Bile acids in cecal contents of vehicle-treated mice

Cecal contents were taken from conventionally colonized mice given vehicle, as controls for an antibiotic study, and their bile acids were measured with a targeted panel. The liver secretes primary bile acids, mostly taurine-conjugated in mice, including the mouse-specific muricholic acids. Gut bacteria remove the taurine and convert the primary bile acids into secondary ones such as deoxycholic, lithocholic, omega-muricholic and hyodeoxycholic acids.

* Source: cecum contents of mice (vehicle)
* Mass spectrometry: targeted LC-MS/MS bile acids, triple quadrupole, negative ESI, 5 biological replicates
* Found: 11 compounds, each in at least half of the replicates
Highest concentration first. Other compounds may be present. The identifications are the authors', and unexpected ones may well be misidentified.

Rank,Compound
1,Omega-muricholic acid
2,Deoxycholic acid
3,Hyodeoxycholic acid
4,beta-Muricholic acid
5,Lithocholic acid
6,Glycolithocholic acid
7,Tauroursodeoxycholic acid or Taurohyodeoxycholic acid
8,Taurolithocholic acid
9,Glycohyodeoxycholic acid or Glycoursodeoxycholic acid
10,Glycochenodeoxycholic acid
11,Glycodeoxycholic acid

Unconjugated bile acids lead the list, mainly microbial products such as omega-muricholic, deoxycholic and hyodeoxycholic acids, and conjugated species are minor, as expected where bacteria are dense. The panel did not include taurine-conjugated muricholic acids.